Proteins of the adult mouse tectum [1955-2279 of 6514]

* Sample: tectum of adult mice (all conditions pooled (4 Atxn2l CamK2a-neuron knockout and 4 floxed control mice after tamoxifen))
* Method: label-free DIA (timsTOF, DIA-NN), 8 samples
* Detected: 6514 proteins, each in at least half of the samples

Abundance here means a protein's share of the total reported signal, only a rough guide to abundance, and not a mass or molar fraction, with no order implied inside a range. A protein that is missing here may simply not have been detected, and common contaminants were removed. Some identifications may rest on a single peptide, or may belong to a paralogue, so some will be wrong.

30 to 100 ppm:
Symbol	Description	Organism
ABCB8		
ABCD3		
ABCF1		
ABHD16A		
ABHD6		
ACAD8		
ACAD9		
ACADS		
ACADSB		
ACBD3		
ACIN1		
ACSL3		
ACSS2		
ADAM10		
ADCYAP1		
ADRM1		
AGTPBP1		
AIDA		
AIFM3		
AK2		
AK4P3		
AKR1B15		
AKR1E2		
ALDH18A1		
ALPL		
ANKFY1		
ANKRD29		
AP3M2		
AP3S1		
APEX1		
APLP2		
APMAP		
ARF1		
ARF3		
ARF6		
ARHGAP5		
ARHGEF12		
ARIH1		
ASAH1		
BAG6		
BAIAP3		
BCAS2		
C11orf68		
C1orf198	Chromosome 1 open reading frame 198	Moschus moschiferus
CACNA2D3		
CALD1		
CAMKK2		
CAMSAP3		
CAPNS1		
CARMIL2		
CAT		
CBARP		
CBX5		
CCAR1		
CCDC47		
CCDC6		
CCDC93		
CDC42BPB		
CDH11		
CDH2		
CDK18		
CDKL5		
CERT1		
CHGA		
CHMP2A		
CHMP7		
CNRIP1		
CPEB3		
CPNE1		
CPT2		
CRAT		
CRELD1		
CRYZ		
CTNNBIP1		
CTNNBL1		
CTNND1		
DAAM1		
DCAF7		
DCAF8		
DCAKD		
DGLUCY		
DHRS1		
DKC1		
DLGAP4		
DMXL1		
DNAJB2		
DNAL1		
DOCK7		
DTX3		
DYNC2H1		
ECPAS		
EEF1AKMT1		
EIF4G3		
ELMO1		
ENPP6		
ERGIC1		
EXOC1		
EXOC8		
EXOG		
FAIM		
Fam114a2	F1142 protein	Rhegmatorhina hoffmannsi
FAM120A	Family with sequence similarity 120 member A	Oreochromis niloticus
FAM131B	Family with sequence similarity 131 member B	Papio anubis
Fam136a	Protein FAM136A	Tachuris rubrigastra
fam234a	Family with sequence similarity 234 member A	Myripristis murdjan
FAM3C		
FAM98A		
FEZ1		
FGA		
FMNL2		
FN3KRP		
FYN		
G3BP1		
GAK		
GBE1		
GLYR1		
GNS		
GOLGA1		
GOLPH3		
GRIA1		
GRK2		
GRM8		
GSPT1		
GSTA2		
GSTM1		
GTF2I		
GUCY1A2		
HACL1		
HAPLN4		
HCFC1		
HEXB		
HIP1R		
HMGB2		
HNRNPH1		
HNRNPH3		
HNRNPUL2		
HSCB		
IGSF9B		
ILF2		
ILKAP		
INPP5F		
IQSEC2		
ISOC1		
ITGA6		
ITGAV		
ITGB8		
ITPR1		
KATNAL2		
KBTBD11		
KCNC3		
KIF3A		
KIF5A		
KMT2D		
KTN1		
LARP1		
LARS1		
LARS2		
LCP1		
LIMCH1		
LIMK1		
LNPK		
LRRC47		
LSM2		
LSM7		
LUC7L3		
LYRM4		
MAEA		
MAGI2		
MAP2K2		
MARK3		
MCRIP1		
MIA2		
MICU3		
MLEC		
MMGT1		
MOBP		
MRPL15		
MRTFB		
MTMR1		
MTMR7		
NCBP1		
NCBP2		
NCKIPSD		
NDEL1		
NDUFA9		
NEDD4		
NEK7		
NHERF2		
NLGN3		
NOL3		
NOVA2		
NT5C1A		
OPLAH		
OSBPL8		
OSTF1		
PABPC4		
PAF1		
PCBD2		
PCDH10		
PCSK1		
PDE4D		
PIK3C3		
PIP4P2		
PLCG1		
PLCH1		
PLCXD3		
PLXNA4		
PMPCA		
PNCK		
PPFIA2		
PPP1R12C		
PPP1R2		
PPP2R5A		
PPP6R3		
PRKAG1		
PRPF8		
PTGR2		
PTPRF		
PURG		
PYCR1		
RAB12		
RAB27B		
RAB39B		
RABGAP1L		
RABGGTB		
RAE1		
RALGAPA1		
RAPGEF5		
RASA3		
RBP1		
RCC1		
RDH14		
REEP2		
RELCH		
RGS10		
RNF11		
RNF13		
RO60		
RPL13A		
RPRD1B		
RPS6KA2		
RTCA		
RUFY1		
RYR2		
SDHAF4		
SEC23IP		
SEC62		
SEMA7A		
SETD3		
SF3A2		
SF3A3		
SHANK2		
SHFL		
SIPA1L1		
SLC24A2		
SLC25A46		
SLK		
SLMAP		
SMARCA2		
SMARCC2		
SNX3		
SPARCL1		
SPON1		
SRGAP1		
SRM		
SRP14		
SRP9		
SRPK2		
SRSF4		
SS18L1		
SSR1		
SSR4		
STK38L		
STRBP		
STT3B		
STXBP3		
SUMO3		
SUPT16H		
SYN3		
SYVN1		
TACC1		
TAGLN2		
TAOK1		
THNSL1		
TIAL1		
TIMM50		
TJP2		
TMED4		
TMED9		
TMEFF2		
TMEM9B		
TNK2		
TPRG1L		
TRA2B		
TRAPPC5		
TRIAP1		
TRIM32		
TRPM3		
TRPS1		
TTC1		
TTLL12		
U2AF1		
UBA6		
UBAP2L		
UBE2J1		
UBL5		
UBXN6		
UNC13A		
USP47		
VCPIP1		
VGF		
VIPAS39		
VPS25		
VPS36		
VPS41		
VPS4B		
VPS51		
VPS52		
WDFY1		
WDR5		
ZDHHC5		
ZFYVE1		
ZNRD2		
ZRANB2		
ZZEF1		